== atp6v1b2.L, Vacuolar proton pump subunit B in Xenopus laevis ==

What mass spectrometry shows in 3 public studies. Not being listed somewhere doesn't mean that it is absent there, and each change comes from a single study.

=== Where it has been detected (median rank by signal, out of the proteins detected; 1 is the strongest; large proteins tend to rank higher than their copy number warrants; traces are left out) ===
oocytes; rank 250 of 5100 (1 study)
animal cap blastomeres; rank 150 of 740 (1 study)

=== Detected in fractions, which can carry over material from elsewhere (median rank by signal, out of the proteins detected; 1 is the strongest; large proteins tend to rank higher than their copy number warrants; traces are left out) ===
egg extract, sucrose gradient fraction; rank 420 of 2000 (1 study)